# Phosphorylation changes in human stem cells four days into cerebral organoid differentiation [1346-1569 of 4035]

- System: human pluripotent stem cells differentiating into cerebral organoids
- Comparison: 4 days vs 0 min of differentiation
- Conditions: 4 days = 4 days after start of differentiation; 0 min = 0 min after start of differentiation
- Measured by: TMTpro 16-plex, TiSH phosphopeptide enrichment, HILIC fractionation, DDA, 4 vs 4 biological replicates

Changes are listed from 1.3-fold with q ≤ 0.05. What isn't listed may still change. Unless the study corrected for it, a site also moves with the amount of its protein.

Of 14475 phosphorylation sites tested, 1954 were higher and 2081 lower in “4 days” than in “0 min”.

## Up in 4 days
- TP53BP1 S552 – TP53-binding protein 1 [Q12888]  1.8×
- SBNO1 S214 – Protein strawberry notch homolog 1 [A3KN83]  1.8×
- MEX3B T273 – RNA-binding protein MEX3B [Q6ZN04]  1.8×
- STMN1 S46 – Stathmin [P16949]  1.8×
- SCAF11 S796 – Protein SCAF11 [Q99590]  1.8×
- FAM171A1 S511 – Protein FAM171A1 [Q5VUB5]  1.8×
- PALM S116 – Paralemmin-1 [O75781]  1.8×
- ROBO1 S940 – Roundabout homolog 1 [Q9Y6N7]  1.8×
- EPB41L1 S650 – Band 4.1-like protein 1 [Q9H4G0]  1.8×
- CDK18 S89 – Cyclin-dependent kinase 18 [Q07002]  1.8×
- LCA5 S7 – Lebercilin [Q86VQ0]  1.8×
- CHAMP1 S427 – Chromosome alignment-maintaining phosphoprotein 1 [Q96JM3]  1.8×
- TP53BP1 S1101 – TP53-binding protein 1 [Q12888]  1.8×
- DOCK7 S1432 – Dedicator of cytokinesis protein 7 [Q96N67]  1.8×
- PPP2R5C S526 – Serine/threonine-protein phosphatase 2A 56 kDa regulatory subunit gamma isoform [H0YJ75]  1.8×
- PAK2 T143 – Serine/threonine-protein kinase PAK 2 [Q13177]  1.8×
- ZFP91-CNTF S103 – E3 ubiquitin-protein ligase ZFP91 [A0A0A6YYC7]  1.8×
- VIPAS39 S121 – Spermatogenesis-defective protein 39 homolog [Q9H9C1]  1.8×
- DMAP1 T409 – DNA methyltransferase 1-associated protein 1 [Q9NPF5]  1.8×
- SALL3 S1268 – Sal-like protein 3 [Q9BXA9]  1.8×
- TOP2B S1400 – DNA topoisomerase 2-beta [Q02880]  1.8×
- MAP1B S1262 – Microtubule-associated protein 1B [P46821]  1.8×
- ZNF219 S698 – Zinc finger protein 219 [Q9P2Y4]  1.8×
- PKP4 S512 – Plakophilin-4 [Q99569]  1.8×
- ZBTB37 S310 – Zinc finger and BTB domain-containing protein 37 [Q5TC79]  1.8×
- HTATSF1 S529 – 17S U2 SnRNP complex component HTATSF1 [O43719]  1.8×
- NASP S428 – Nuclear autoantigenic sperm protein [P49321]  1.8×
- PHF2 T541 – Lysine-specific demethylase PHF2 [O75151]  1.8×
- BEGAIN S246 – Brain-enriched guanylate kinase-associated protein [Q9BUH8]  1.8×
- SRGAP3 S908 – SLIT-ROBO Rho GTPase-activating protein 3 [O43295]  1.8×
- KMT2D S1834 – Histone-lysine N-methyltransferase 2D [O14686]  1.8×
- KDM2B S483 – Lysine-specific demethylase 2B [Q8NHM5]  1.8×
- LMNB2 S316 – Lamin-B2 [Q03252]  1.8×
- ZBED4 S624 – Zinc finger BED domain-containing protein 4 [O75132]  1.8×
- NAV1 T726 – Neuron navigator 1 [Q8NEY1]  1.8×
- MAP1B S2280 – Microtubule-associated protein 1B [P46821]  1.8×
- PPIP5K2 S1006 – Inositol hexakisphosphate and diphosphoinositol-pentakisphosphate kinase 2 [O43314]  1.8×
- CDK18 S132 – Cyclin-dependent kinase 18 [Q07002]  1.8×
- FLNC S2233 – Filamin-C [Q14315]  1.8×
- PTMS S5 – Parathymosin [P20962]  1.8×
- PLEKHG3 S614 – Pleckstrin homology domain-containing family G member 3 [A1L390]  1.8×
- BRD3 S542 – Bromodomain-containing protein 3 [Q15059]  1.8×
- PKP4 S290 – Plakophilin-4 [Q99569]  1.8×
- ZBTB5 S371 – Zinc finger and BTB domain-containing protein 5 [O15062]  1.8×
- PHACTR4 S628 – Phosphatase and actin regulator 4 [Q8IZ21]  1.8×
- NSD2 T110 – Histone-lysine N-methyltransferase NSD2 [O96028]  1.8×
- RHBDF1 S76 – Inactive rhomboid protein 1 [Q96CC6]  1.8×
- FBXO42 S488 – F-box only protein 42 [Q6P3S6]  1.8×
- MIB2 S251 – E3 ubiquitin-protein ligase MIB2 [Q96AX9]  1.8×
- LDB1 S410 – LIM domain-binding protein 1 [Q86U70]  1.8×
- C16orf87 S91 – UPF0547 protein C16orf87 [Q6PH81]  1.8×
- MAP1B S1265 – Microtubule-associated protein 1B [P46821]  1.8×
- HTATSF1 S713 – 17S U2 SnRNP complex component HTATSF1 [O43719]  1.8×
- ZNF768 S83 – Zinc finger protein 768 [Q9H5H4]  1.8×
- PDCD4 T93 – Programmed cell death protein 4 [Q53EL6]  1.8×
- SYNRG S756 – Synergin gamma [Q9UMZ2]  1.8×
- NUCKS1 S113 – Nuclear ubiquitous casein and cyclin-dependent kinase substrate 1 [Q9H1E3]  1.8×
- LUZP1 S233 – Leucine zipper protein 1 [Q86V48]  1.8×
- FAM171A2 S789 – Protein FAM171A2 [A8MVW0]  1.8×
- TCEAL3 S30 – Transcription elongation factor A protein-like 3 [Q969E4]  1.8×
- PCM1 S1730 – Pericentriolar material 1 protein [Q15154]  1.8×
- CREB1 S128 – Cyclic AMP-responsive element-binding protein 1 [P16220]  1.8×
- FAM117A S145 – Protein FAM117A [Q9C073]  1.8×
- ZNF521 S546 – Zinc finger protein 521 [Q96K83]  1.8×
- ITGAV S1046 – Integrin alpha-V [P06756]  1.8×
- EFS S298 – Embryonal Fyn-associated substrate [O43281]  1.8×
- FARP1 S889 – FERM, RhoGEF and pleckstrin domain-containing protein 1 [Q9Y4F1]  1.8×
- FGF13 T222 – Fibroblast growth factor 13 [Q92913]  1.8×
- SALL4 S815 – Sal-like protein 4 [Q9UJQ4]  1.8×
- PRKAA2 S481 – 5'-AMP-activated protein kinase catalytic subunit alpha-2 [A0A087WXX9]  1.8×
- HNRNPUL2 T165 – Heterogeneous nuclear ribonucleoprotein U-like protein 2 [Q1KMD3]  1.8×
- USP42 S856 – Ubiquitin carboxyl-terminal hydrolase 42 [Q9H9J4]  1.8×
- DAG1 T790 – Dystroglycan 1 [Q14118]  1.8×
- ZBTB10 S680 – Zinc finger and BTB domain-containing protein 10 [Q96DT7]  1.8×
- SUGP2 S277 – SURP and G-patch domain-containing protein 2 [Q8IX01]  1.8×
- TTC28 S2398 – Tetratricopeptide repeat protein 28 [Q96AY4]  1.8×
- CDK16 S138 – Cyclin-dependent kinase 16 [Q00536]  1.8×
- VCL S721 – Vinculin [P18206]  1.8×
- ZNF768 S139 – Zinc finger protein 768 [Q9H5H4]  1.8×
- TLK2 S134 – Serine/threonine-protein kinase tousled-like 2 [Q86UE8]  1.8×
- PALM T145 – Paralemmin-1 [O75781]  1.8×
- NCOR1 S2120 – Nuclear receptor corepressor 1 [O75376]  1.8×
- ARHGEF2 S122 – Rho guanine nucleotide exchange factor 2 [Q92974]  1.8×
- CLASP1 S600 – CLIP-associating protein 1 [Q7Z460]  1.8×
- SYNRG S752 – Synergin gamma [Q9UMZ2]  1.8×
- ARHGAP29 S1029 – Rho GTPase-activating protein 29 [Q52LW3]  1.8×
- KIF21A S853 – Kinesin-like protein KIF21A [Q7Z4S6]  1.8×
- EPB41 S95 – Protein 4.1 [P11171]  1.8×
- NCOR1 T1522 – Nuclear receptor corepressor 1 [O75376]  1.8×
- ATP1A1 S16 – Sodium/potassium-transporting ATPase subunit alpha-1 [P05023]  1.8×
- L1CAM S1181 – Neural cell adhesion molecule L1 [P32004]  1.8×
- HTATSF1 S498 – 17S U2 SnRNP complex component HTATSF1 [O43719]  1.8×
- PRDM2 S1501 – PR domain zinc finger protein 2 [Q13029]  1.8×
- PHF14 S298 – PHD finger protein 14 [O94880]  1.8×
- CLEC16A S863 – Protein CLEC16A [Q2KHT3]  1.8×
- IWS1 S302 – Protein IWS1 homolog [Q96ST2]  1.8×
- KIF4A S394 – Chromosome-associated kinesin KIF4A [O95239]  1.8×
- CCND2 S271 – G1/S-specific cyclin-D2 [P30279]  1.8×
- PPP1R18 S145 – Phostensin [Q6NYC8]  1.8×
- SALL3 S940 – Sal-like protein 3 [Q9BXA9]  1.8×
- SNIP1 S128 – Smad nuclear-interacting protein 1 [Q8TAD8]  1.8×
- CIRBP S148 – Cold-inducible RNA-binding protein [Q14011]  1.8×
- DCX S306 – Neuronal migration protein doublecortin [O43602]  1.8×
- EIF4G3 S1582 – Eukaryotic translation initiation factor 4 gamma 3 [O43432]  1.8×
- ARHGEF40 S1082 – Rho guanine nucleotide exchange factor 40 [Q8TER5]  1.8×
- FAM110B S173 – Protein FAM110B [Q8TC76]  1.8×
- ZNF618 S354 – Zinc finger protein 618 [Q5T7W0]  1.8×
- PHF8 S1021 – Histone lysine demethylase PHF8 [Q9UPP1]  1.8×
- SALL4 S307 – Sal-like protein 4 [Q9UJQ4]  1.8×
- MAP1B S1427 – Microtubule-associated protein 1B [P46821]  1.8×
- SAFB S617 – Scaffold attachment factor B1 [Q15424]  1.8×
- HTATSF1 S579 – 17S U2 SnRNP complex component HTATSF1 [O43719]  1.8×

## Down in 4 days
- CHGA S322 – Chromogranin-A [P10645]  1.8×
- CDC25A S283 – M-phase inducer phosphatase 1 [P30304]  1.8×
- KIAA0753 S287 – Protein moonraker [Q2KHM9]  1.8×
- CCDC6 T115 – Coiled-coil domain-containing protein 6 [Q16204]  1.8×
- KIF11 S7 – Kinesin-like protein KIF11 [P52732]  1.8×
- ZC3HAV1 S302 – Zinc finger CCCH-type antiviral protein 1 [Q7Z2W4]  1.8×
- SRSF10 S160 – Serine/arginine-rich splicing factor 10 [O75494]  1.8×
- MTCL1 S77 – Microtubule cross-linking factor 1 [Q9Y4B5]  1.8×
- UBN1 S493 – Ubinuclein-1 [Q9NPG3]  1.8×
- RIF1 S1706 – Telomere-associated protein RIF1 [Q5UIP0]  1.8×
- EAF2 S144 – ELL-associated factor 2 [Q96CJ1]  1.8×
- RIF1 S1579 – Telomere-associated protein RIF1 [Q5UIP0]  1.8×
- RBBP8NL S196 – RBBP8 N-terminal-like protein [Q8NC74]  1.8×
- SPG21 S304 – Maspardin [Q9NZD8]  1.8×
- SIPA1L1 S162 – Signal-induced proliferation-associated 1-like protein 1 [O43166]  1.8×
- LRRFIP1 S565 – Leucine-rich repeat flightless-interacting protein 1 [Q32MZ4]  1.8×
- ESF1 S198 – ESF1 homolog [Q9H501]  1.8×
- PEX1 S1211 – Peroxisomal ATPase PEX1 [O43933]  1.8×
- RPAIN S18 – RPA-interacting protein [Q86UA6]  1.8×
- URGCP S3 – Up-regulator of cell proliferation [Q8TCY9]  1.8×
- PHLDB1 S334 – Pleckstrin homology-like domain family B member 1 [Q86UU1]  1.8×
- MAGI1 S1361 – Membrane-associated guanylate kinase, WW and PDZ domain-containing protein 1 [Q96QZ7]  1.8×
- TFE3 S554 – Transcription factor E3 [P19532]  1.8×
- VAMP8 S55 – Vesicle-associated membrane protein 8 [Q9BV40]  1.8×
- TRPC4 S781 – Short transient receptor potential channel 4 [Q9UBN4]  1.8×
- BUB1 S459 – Mitotic checkpoint serine/threonine-protein kinase BUB1 [O43683]  1.8×
- SLC45A4 S389 – Solute carrier family 45 member 4 [Q5BKX6]  1.8×
- CCDC6 S419 – Coiled-coil domain-containing protein 6 [Q16204]  1.8×
- MAP7 S209 – Ensconsin [Q14244]  1.8×
- KIF18B S682 – Kinesin-like protein KIF18B [Q86Y91]  1.8×
- STMN3 S68 – Stathmin-3 [Q9NZ72]  1.8×
- KIAA0101 S45 – PCNA-associated factor [H0YKX3]  1.8×
- MCM4 T23 – DNA replication licensing factor MCM4 [P33991]  1.8×
- TACC2 S2390 – Transforming acidic coiled-coil-containing protein 2 [O95359]  1.8×
- EZR S539 – Ezrin [P15311]  1.8×
- BUB1 S596 – Mitotic checkpoint serine/threonine-protein kinase BUB1 [O43683]  1.8×
- PRKCA S319 – Protein kinase C alpha type [P17252]  1.8×
- RPL4 S295 – Large ribosomal subunit protein uL4 [P36578]  1.8×
- SH3BP4 S271 – SH3 domain-binding protein 4 [Q9P0V3]  1.8×
- HMMR S65 – Hyaluronan mediated motility receptor [O75330]  1.8×
- PPP1R13B S671 – Apoptosis-stimulating of p53 protein 1 [Q96KQ4]  1.8×
- FAM83G S726 – Protein FAM83G [A6ND36]  1.8×
- MAP7 T277 – Ensconsin [Q14244]  1.8×
- ANAPC5 S195 – Anaphase-promoting complex subunit 5 [Q9UJX4]  1.8×
- SYN1 S432 – Synapsin-1 [P17600]  1.8×
- NOL6 S811 – Nucleolar protein 6 [Q9H6R4]  1.8×
- KIF20B S1740 – Kinesin-like protein KIF20B [Q96Q89]  1.8×
- ZHX2 S719 – Zinc fingers and homeoboxes protein 2 [Q9Y6X8]  1.8×
- RIMS2 S956 – Regulating synaptic membrane exocytosis protein 2 [Q9UQ26]  1.8×
- PCDH1 S973 – Protocadherin-1 [Q08174]  1.8×
- UBAP2L S416 – Ubiquitin-associated protein 2-like [Q14157]  1.8×
- RSL1D1 T423 – Ribosomal L1 domain-containing protein 1 [O76021]  1.8×
- GTF2E2 T19 – Transcription initiation factor IIE subunit beta [P29084]  1.8×
- MAP7 S335 – Ensconsin [Q14244]  1.8×
- MELK S529 – Maternal embryonic leucine zipper kinase [Q14680]  1.8×
- EIF4B S459 – Eukaryotic translation initiation factor 4B [P23588]  1.8×
- SEC23IP S728 – SEC23-interacting protein [Q9Y6Y8]  1.8×
- FHDC1 S871 – FH2 domain-containing protein 1 [Q9C0D6]  1.8×
- TJP2 S130 – Tight junction protein 2 [Q9UDY2]  1.8×
- SRRM1 S211 – Serine/arginine repetitive matrix protein 1 [Q8IYB3]  1.8×
- TRIM56 T418 – E3 ubiquitin-protein ligase TRIM56 [Q9BRZ2]  1.8×
- HMGCS1 S495 – Hydroxymethylglutaryl-CoA synthase, cytoplasmic [Q01581]  1.8×
- CRYBG1 S185 – Beta/gamma crystallin domain-containing protein 1 [Q9Y4K1]  1.8×
- RPL18 T158 – 60S ribosomal protein L18 [Q07020]  1.8×
- POLR1G S285 – DNA-directed RNA polymerase I subunit RPA34 [O15446]  1.8×
- GTF3C1 S603 – General transcription factor 3C polypeptide 1 [Q12789]  1.8×
- CABLES1 S291 – CDK5 and ABL1 enzyme substrate 1 [Q8TDN4]  1.8×
- ARHGAP23 S423 – Rho GTPase-activating protein 23 [Q9P227]  1.8×
- HTATSF1 S403 – 17S U2 SnRNP complex component HTATSF1 [O43719]  1.8×
- MIS18BP1 S172 – Mis18-binding protein 1 [Q6P0N0]  1.8×
- SRRM2 S973 – Serine/arginine repetitive matrix protein 2 [Q9UQ35]  1.8×
- RASGRF2 S718 – Ras-specific guanine nucleotide-releasing factor 2 [O14827]  1.8×
- LDB2 S263 – LIM domain-binding protein 2 [O43679]  1.8×
- PRAG1 S148 – Inactive tyrosine-protein kinase PRAG1 [Q86YV5]  1.8×
- SH3BP4 S44 – SH3 domain-binding protein 4 [Q9P0V3]  1.8×
- HECTD1 S1571 – E3 ubiquitin-protein ligase HECTD1 [Q9ULT8]  1.8×
- MKI67 S2827 – Proliferation marker protein Ki-67 [P46013]  1.8×
- RANBP2 T2153 – E3 SUMO-protein ligase RanBP2 [P49792]  1.8×
- SHANK2 T106 – SH3 and multiple ankyrin repeat domains protein 2 [H7C1X5]  1.8×
- NHSL3 T185 – NHS-like protein 3 [Q9P206]  1.8×
- F11R S284 – Junctional adhesion molecule A [Q9Y624]  1.8×
- ATAD5 S89 – ATPase family AAA domain-containing protein 5 [Q96QE3]  1.8×
- RRP1B S706 – Ribosomal RNA processing protein 1 homolog B [Q14684]  1.8×
- SLC7A2 S455 – Cationic amino acid transporter 2 [P52569]  1.8×
- HTR1A S245 – 5-hydroxytryptamine receptor 1A [P08908]  1.8×
- CHTF18 S222 – Chromosome transmission fidelity protein 18 homolog [Q8WVB6]  1.8×
- TCEA1 S114 – Transcription elongation factor A protein 1 [A0A1W2PPZ5]  1.8×
- CEP170B S1136 – Centrosomal protein of 170 kDa protein B [J3KQR7]  1.8×
- OTUD7A S744 – OTU domain-containing protein 7A [Q8TE49]  1.8×
- LIMCH1 S231 – LIM and calponin homology domains-containing protein 1 [Q9UPQ0]  1.8×
- RRP15 S226 – RRP15-like protein [Q9Y3B9]  1.8×
- LIMCH1 S217 – LIM and calponin homology domains-containing protein 1 [Q9UPQ0]  1.8×
- ENAH T489 – Protein enabled homolog [Q8N8S7]  1.8×
- LARP1 S766 – La-related protein 1 [Q6PKG0]  1.8×
- PCDH1 S984 – Protocadherin-1 [Q08174]  1.8×
- NAV1 S311 – Neuron navigator 1 [Q8NEY1]  1.8×
- TNIK S769 – TRAF2 and NCK-interacting protein kinase [Q9UKE5]  1.8×
- PKN2 T121 – Serine/threonine-protein kinase N2 [Q16513]  1.8×
- CNPY2 S115 – Protein canopy homolog 2 [Q9Y2B0]  1.8×
- FLNB S983 – Filamin-B [O75369]  1.8×
- DDX46 S928 – Probable ATP-dependent RNA helicase DDX46 [Q7L014]  1.8×
- USP36 S513 – Ubiquitin carboxyl-terminal hydrolase 36 [Q9P275]  1.8×
- PCNP S48 – PEST proteolytic signal-containing nuclear protein [Q8WW12]  1.8×
- CDCA7 S190 – Cell division cycle-associated protein 7 [Q9BWT1]  1.8×
- RBM28 S713 – RNA-binding protein 28 [Q9NW13]  1.8×
- MAP7 S202 – Ensconsin [Q14244]  1.8×
- SORBS1 S89 – Sorbin and SH3 domain-containing protein 1 [Q9BX66]  1.8×
- SEC63 S597 – Translocation protein SEC63 homolog [Q9UGP8]  1.8×
- NAV1 S142 – Neuron navigator 1 [Q8NEY1]  1.8×
- ANK2 S1964 – Ankyrin-2 [Q01484]  1.8×
- RTN3 S229 – Reticulon-3 [O95197]  1.8×
- TPR T1677 – Nucleoprotein TPR [P12270]  1.8×